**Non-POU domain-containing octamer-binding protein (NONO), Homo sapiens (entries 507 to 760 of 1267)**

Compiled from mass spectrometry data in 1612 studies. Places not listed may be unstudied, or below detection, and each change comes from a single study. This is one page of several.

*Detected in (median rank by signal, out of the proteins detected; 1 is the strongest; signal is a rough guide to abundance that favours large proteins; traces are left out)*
liver sinusoidal endothelial cells  rank 370 of 6800 (1 study)
RPTEC/TERT1 cells  rank 260 of 3300 (2 studies, 180 to 350)
H1975 cells  rank 250 of 3000 (1 study)
bone marrow mesenchymal stem cells  rank 290 of 4000 (3 studies, 190 to 640)
astrocytes  rank 290 of 4000 (3 studies, 150 to 300)
OKF6/TERT1 cells  rank 290 of 4100 (1 study)
HUVEC  rank 360 of 6000 (7 studies, 230 to 380)
THP-1 cells (Homo sapiens with Mycobacterium marinum)  rank 260 of 3100 (1 study)
kidney endothelial cells  rank 430 of 8500 (1 study)
bile duct  rank 240 of 2800 (2 studies, 170 to 320)
naive B cells  rank 270 of 3300 (2 studies, 140 to 400)
granulosa cells  rank 300 of 4000 (4 studies, 180 to 380)
HFF-1 cells (Homo sapiens with Monkeypox virus)  rank 260 of 3000 (1 study)
MKN cells  rank 220 of 2200 (1 study)
NCH82 cells  rank 240 of 2600 (1 study)
786-O cells  rank 190 of 1600 (3 studies, 64 to 210)
EBC-1 cells  rank 330 of 5000 (2 studies, 230 to 430)
melanoma  rank 410 of 7300 (3 studies, 200 to 660)
ES-2 cells  rank 330 of 4800 (1 study)
Hs 766T cells  rank 230 of 2400 (2 studies, 210 to 260)
dermal lymphatic endothelial cells  rank 320 of 4600 (1 study)
lung endothelial cells  rank 440 of 8500 (1 study)
craniopharyngioma  rank 290 of 3600 (1 study)
keratinocytes  rank 310 of 4100 (6 studies, 140 to 770)
HFF-1 cells  rank 330 of 4700 (4 studies, 190 to 650)
limbal epithelial stem cells  rank 310 of 4100 (1 study)
PL45 cells  rank 240 of 2500 (1 study)
bone marrow-derived mesenchymal stromal cells  rank 120 of 650 (1 study)
cardiac endothelial cells  rank 450 of 8400 (1 study)
Huh-7 Lunet cells  rank 250 of 2700 (1 study)
HPAF-II cells  rank 250 of 2700 (3 studies, 200 to 280)
aortic endothelial cells  rank 380 of 6100 (2 studies, 330 to 440)
lung tumor  rank 340 of 4700 (5 studies, 190 to 650)
retina  rank 320 of 4100 (2 studies, 180 to 450)
CD8+ T cell clones  rank 260 of 2800 (1 study)
liver metastasis  rank 420 of 7000 (1 study)
iPSC-derived neural stem cells (Homo sapiens with Dengue virus)  rank 190 of 1500 (1 study)
OVSAHO cells  rank 350 of 5000 (1 study)
colon organoids  rank 290 of 3300 (3 studies, 140 to 600)
dermal fibroblasts  rank 370 of 5300 (10 studies, middle half 300 to 520)
intestinal organoids  rank 170 of 1200 (2 studies, 84 to 260)
U-87 MG cells  rank 360 of 5200 (4 studies, 210 to 670)
C3A cells  rank 300 of 3400 (1 study)
endothelial cells  rank 260 of 2700 (2 studies, 250 to 280)
BeWo b30 cells  rank 320 of 4000 (1 study)
colorectal tumor  rank 320 of 4000 (5 studies, 190 to 490)
A549-ACE2 cells (Homo sapiens with Severe acute respiratory syndrome-related coronavirus)  rank 390 of 5700 (1 study)
HBEC3-KT cells  rank 350 of 4600 (1 study)
liver microtissues  rank 190 of 1300 (1 study)
ACHN cells  rank 300 of 3400 (1 study)
liver endothelial cells  rank 470 of 8400 (1 study)
esophagus  rank 300 of 3400 (5 studies, 240 to 590)
pancreas  rank 310 of 3600 (6 studies, 120 to 400)
pancreatic ductal adenocarcinoma cells  rank 200 of 1400 (1 study)
epidermal keratinocytes  rank 280 of 2900 (3 studies, 74 to 620)
mesenchymal stem cells  rank 360 of 4800 (4 studies, 210 to 500)
glioblastoma  rank 310 of 3400 (8 studies, middle half 140 to 560)
MDA-MB-231-LM2 cells  rank 390 of 5600 (1 study)
mesangial cells  rank 440 of 6800 (1 study)
bronchial epithelial cells (Homo sapiens with Severe acute respiratory syndrome-related coronavirus)  rank 390 of 5400 (1 study)
OE33 cells  rank 360 of 4600 (2 studies, 190 to 520)
NIH:OVCAR-3 cells  rank 370 of 4900 (1 study)
hCMEC/D3 cells  rank 400 of 5500 (2 studies, 250 to 540)
bronchial epithelial cells  rank 320 of 3600 (2 studies, 260 to 380)
bronchial epithelial cells (Homo sapiens with Severe acute respiratory syndrome coronavirus 2)  rank 390 of 5400 (1 study)
stem cell-derived islets  rank 370 of 4700 (1 study)
SiHa cells  rank 200 of 1400 (1 study)
MDA-MB-415 cells  rank 350 of 4000 (1 study)
C-33 A cells  rank 200 of 1400 (1 study)
VL-17A cells  rank 430 of 6100 (1 study)
imBMEP-A cells  rank 330 of 3500 (1 study)
SK-BR-3 cells  rank 420 of 5600 (3 studies, 410 to 480)
HPAC cells  rank 280 of 2400 (3 studies, 240 to 300)
HFE cells  rank 230 of 1700 (1 study)
oral squamous cell carcinoma  rank 380 of 4600 (1 study)
BT12 cells  rank 280 of 2400 (1 study)
thyroid gland  rank 360 of 4000 (3 studies, 170 to 490)
low-density neutrophils  rank 320 of 3200 (1 study)
HLE-B3 cells  rank 390 of 4600 (1 study)
HCC38 cells  rank 180 of 960 (1 study)
iPSC-derived retinal pigment epithelium  rank 500 of 7600 (1 study)
KGN cells  rank 370 of 4100 (3 studies, 280 to 460)
UM-UC-3 cells  rank 370 of 4100 (2 studies, 190 to 550)
iPSC-derived neural stem cells  rank 220 of 1500 (1 study)
blood outgrowth endothelial cells  rank 530 of 8300 (1 study)
stem cell-derived cardiomyocyte aggregates  rank 370 of 4000 (1 study)
intracellular in epithelial cells (Pseudomonas aeruginosa with Homo sapiens)  rank 380 of 4200 (1 study)
testicular peritubular cells  rank 300 of 2600 (2 studies, 260 to 340)
cartilage chondrocytes  rank 330 of 3100 (1 study)
ReN-derived astrocytes  rank 280 of 2300 (1 study)
T cells  rank 360 of 3700 (7 studies, 150 to 1100)
CFPAC-1 cells  rank 280 of 2200 (2 studies, 230 to 330)
KURAMOCHI cells  rank 430 of 5100 (1 study)
articular chondrocytes  rank 380 of 4000 (2 studies, 310 to 460)
RC-K8 cells  rank 540 of 7800 (1 study)
pancreatic islets  rank 420 of 4700 (3 studies, 280 to 620)
myoblasts (Homo sapiens with Zika virus)  rank 350 of 3300 (1 study)
H292 cells  rank 250 of 1700 (1 study)
lung  rank 340 of 3100 (11 studies, middle half 260 to 580)
colon  rank 410 of 4300 (9 studies, middle half 360 to 600)
skin mast cells  rank 340 of 2900 (1 study)
cholangiocytes  rank 540 of 7500 (1 study)
ovarian clear cell carcinoma cells  rank 490 of 6100 (1 study)
MRC-5 cells  rank 380 of 3500 (3 studies, 210 to 470)
UPMD2 cells  rank 360 of 3200 (1 study)
adipose tissue mast cells  rank 350 of 3000 (1 study)
anterior lens capsule  rank 480 of 5500 (1 study)
CaOV3 cells  rank 460 of 5000 (1 study)
peripheral blood mononuclear cells  rank 510 of 5900 (5 studies, 83 to 850)
iPSC-derived microglia  rank 460 of 4800 (4 studies, 280 to 670)
cultured breast cell line  rank 550 of 6900 (1 study)
prostate tumor xenograft  rank 260 of 1500 (1 study)
colon mucosa  rank 410 of 3700 (4 studies, 260 to 620)
hTERT-BJ-5ta fibroblasts  rank 320 of 2300 (1 study)
colon goblet cells  rank 550 of 6800 (1 study)
monocyte-derived dendritic cells  rank 310 of 2100 (1 study)
vertebral bone  rank 130 of 360 (1 study)
jejunal enteroids  rank 550 of 6700 (1 study)
kidney tubulointerstitium  rank 560 of 6800 (1 study)
MCF10A cells  rank 400 of 3400 (11 studies, middle half 280 to 460)
alveoli  rank 260 of 1400 (1 study)
cardiac fibroblasts  rank 390 of 3200 (2 studies, 360 to 420)
myoblasts  rank 360 of 2700 (2 studies, 340 to 370)
iPSC-derived macrophages  rank 470 of 4500 (4 studies, 240 to 690)
epidermis of skin equivalent  rank 420 of 3700 (1 study)
HBLAK cells  rank 340 of 2400 (1 study)
alveolar type 2 epithelial cells  rank 360 of 2600 (1 study)
CD8+ T cells  rank 340 of 2400 (4 studies, 120 to 520)
oral squamous cell carcinoma tissue  rank 290 of 1700 (1 study)
vertebra  rank 530 of 5700 (1 study)
right atrium  rank 510 of 5200 (2 studies, 330 to 690)
ascending colon  rank 340 of 2300 (1 study)
monocyte-derived macrophages  rank 440 of 3900 (10 studies, middle half 340 to 710)
OMM2.5 cells  rank 410 of 3400 (1 study)
intestinal organoid monolayers (Homo sapiens with microbial community)  rank 570 of 6300 (1 study)
Flp-In T-REx 293 cells  rank 650 of 8300 (1 study)
UMRC-2 cells  rank 350 of 2400 (1 study)
iPSC-derived neural stem cells (Homo sapiens with Zika virus)  rank 280 of 1500 (1 study)
pancreatic tumor  rank 510 of 5100 (4 studies, 260 to 550)
pancreatic stellate cells  rank 370 of 2600 (2 studies, 240 to 500)
foreskin fibroblasts  rank 400 of 3000 (3 studies, 260 to 490)
NUGC cells  rank 350 of 2200 (1 study)
synovial membrane  rank 610 of 7000 (1 study)
LN-229 cells  rank 320 of 2000 (2 studies, 150 to 500)
dentate gyrus  rank 510 of 4900 (1 study)
exocrine pancreas  rank 560 of 5800 (2 studies, 520 to 600)
perirhinal cortex  rank 520 of 4900 (1 study)
skin fibroblasts  rank 470 of 4100 (9 studies, middle half 300 to 600)
hippocampal graft (Homo sapiens with Mus musculus)  rank 650 of 7600 (1 study)
cerebellum  rank 450 of 3700 (4 studies, 330 to 960)
lymph node  rank 330 of 2000 (1 study)
bone marrow mesenchymal stromal cells  rank 520 of 4800 (2 studies, 320 to 720)
breast  rank 350 of 2300 (6 studies, 150 to 670)
B cells  rank 400 of 2900 (3 studies, 98 to 460)
pelvis  rank 550 of 5400 (1 study)
SQ20B cells  rank 430 of 3200 (1 study)
JSQ-3 cells  rank 430 of 3300 (1 study)
pancreatic stroma  rank 340 of 2000 (1 study)
kidney  rank 410 of 3000 (9 studies, middle half 390 to 680)
MDA-MB-436 cells  rank 310 of 1600 (1 study)
pelvis bone marrow  rank 570 of 5500 (1 study)
menstrual blood-derived mesenchymal stem cells  rank 280 of 1300 (1 study)
hepatic stellate cells  rank 620 of 6400 (1 study)
VM-Cub-1 cells  rank 380 of 2400 (1 study)
neuroepithelial stem cells  rank 440 of 3200 (1 study)
skull  rank 510 of 4200 (2 studies, 480 to 540)
MSTO-211H spheroids  rank 150 of 360 (1 study)
monocyte-derived mature dendritic cells (Homo sapiens with Human alphaherpesvirus 1)  rank 500 of 3900 (1 study)
CA1 region of hippocampus  rank 590 of 5300 (1 study)
HGEK-16 gingival keratinocytes (Homo sapiens with Aggregatibacter aphrophilus with Aggregatibacter actinomycetemcomitans)  rank 460 of 3300 (1 study)
entorhinal cortex  rank 560 of 4800 (1 study)
HGEK-16 gingival keratinocytes  rank 450 of 3100 (1 study)
epithelial cells  rank 430 of 2900 (1 study)
monocyte-derived mature dendritic cells (Homo sapiens with Human alphaherpesvirus 2)  rank 500 of 3900 (1 study)
enteroids  rank 650 of 6300 (1 study)
HGEK-16 gingival keratinocytes (Homo sapiens with Aggregatibacter aphrophilus)  rank 470 of 3300 (1 study)
kidney cortex  rank 460 of 3100 (3 studies, 320 to 590)
HCC1937 cells  rank 520 of 4100 (1 study)
bladder cancer cell lines  rank 570 of 4900 (1 study)
teratoma  rank 480 of 3400 (1 study)
cardiac microtissue  rank 470 of 3300 (1 study)
testis  rank 510 of 3900 (2 studies, 350 to 680)
rectal cancer  rank 520 of 4000 (1 study)
mature monocyte-derived dendritic cells (Homo sapiens with human herpesvirus 2)  rank 510 of 3800 (1 study)
esophageal epithelium  rank 420 of 2500 (1 study)
HepaRG cells  rank 390 of 2200 (3 studies, 310 to 580)
exocrine pancreas parenchyma  rank 420 of 2500 (1 study)
skin  rank 450 of 2900 (13 studies, middle half 370 to 800)
intrahepatic cholangiocarcinoma cell lines  rank 430 of 2700 (1 study)
myotubes  rank 420 of 2500 (3 studies, 350 to 500)
triple-negative breast cancer cells  rank 400 of 2300 (1 study)
coronary artery endothelial cells  rank 530 of 3900 (4 studies, 270 to 850)
organotypic epidermis  rank 700 of 6700 (1 study)
air-liquid interface bronchial epithelial cultures (Homo sapiens with Rhinovirus C)  rank 380 of 1900 (1 study)
femoral artery  rank 520 of 3600 (1 study)
epidermis  rank 390 of 2100 (4 studies, 290 to 800)
prostate  rank 440 of 2500 (5 studies, 230 to 1400)
vertebra bone marrow  rank 640 of 5400 (1 study)
mature monocyte-derived dendritic cells (Homo sapiens with human herpesvirus 1)  rank 540 of 3800 (1 study)
NCM460 cells  rank 320 of 1300 (1 study)
gingiva  rank 330 of 1400 (1 study)
paraganglioma  rank 520 of 3500 (1 study)
blood neutrophils  rank 520 of 3500 (10 studies, middle half 410 to 820)
liver spheroids  rank 540 of 3700 (2 studies, 450 to 630)
breast lobules  rank 270 of 900 (1 study)
microglia  rank 760 of 7200 (1 study)
ovary  rank 540 of 3600 (2 studies, 250 to 840)
olfactory mucosa  rank 520 of 3300 (1 study)
monocyte-derived mature dendritic cells  rank 560 of 3900 (1 study)
sonicate fluid  rank 480 of 2700 (1 study)
mature monocyte-derived dendritic cells  rank 560 of 3800 (1 study)
middle temporal gyrus  rank 520 of 3200 (1 study)
tonsil  rank 550 of 3600 (2 studies, 200 to 900)
HCT-15 cells  rank 710 of 5900 (2 studies, 280 to 1100)
prefrontal cortex  rank 860 of 8500 (1 study)
glomerulus  rank 400 of 1800 (5 studies, 330 to 930)
pancreatic ductal adenocarcinoma xenograft (Homo sapiens with Mus musculus)  rank 500 of 2800 (1 study)
lung adenocarcinoma cells  rank 710 of 5600 (3 studies, 630 to 750)
HGEK-16 gingival keratinocytes (Homo sapiens with Aggregatibacter actinomycetemcomitans)  rank 550 of 3300 (1 study)
placenta barrier model  rank 800 of 7000 (1 study)
CHLA-266 cells  rank 510 of 2700 (1 study)
thoracic aorta  rank 800 of 6800 (1 study)
internal thoracic artery endothelial cells  rank 530 of 3000 (1 study)
skin organoid epidermis  rank 820 of 7100 (1 study)
vertebral bone marrow  rank 270 of 760 (1 study)
kidney stone  rank 200 of 400 (1 study)
cerebellar cortex  rank 270 of 790 (1 study)
sensorimotor cortex  rank 550 of 3200 (1 study)
fibroblastic foci  rank 440 of 2000 (2 studies, 400 to 480)
meninges  rank 560 of 3100 (1 study)
embryo  rank 340 of 1200 (1 study)
cytotrophoblast progenitor cells  rank 540 of 2900 (1 study)
SCC61 cells  rank 580 of 3300 (1 study)
skull bone marrow  rank 660 of 4300 (1 study)
nasal mucosa  rank 510 of 2400 (2 studies)
intestinal epithelial cell monolayers  rank 760 of 5500 (1 study)
coronary artery smooth muscle cells  rank 620 of 3600 (2 studies, 570 to 680)
WI-38 cells  rank 520 of 2500 (1 study)
trigeminal ganglion  rank 500 of 2300 (1 study)
hippocampus  rank 680 of 4200 (3 studies, 570 to 1400)
thyroid  rank 470 of 1900 (3 studies, 330 to 980)
ileum  rank 640 of 3500 (1 study)
liver  rank 740 of 4700 (21 studies, middle half 570 to 1300)
mammary epithelial and breast cancer cell lines  rank 720 of 4300 (1 study)
QH cells  rank 650 of 3500 (1 study)
dermis  rank 550 of 2500 (2 studies, 390 to 720)
neutrophils  rank 600 of 2900 (5 studies, 460 to 1500)
pancreatic tumor epithelium  rank 630 of 3200 (1 study)
aortic valve  rank 700 of 3800 (1 study)
synovial fibroblasts  rank 720 of 4100 (2 studies, 710 to 730)
cultured adipocytes  rank 880 of 6000 (1 study)
endometrial stromal cells  rank 410 of 1300 (1 study)
3D bone model  rank 660 of 3300 (1 study)
stratum corneum  rank 690 of 3500 (1 study)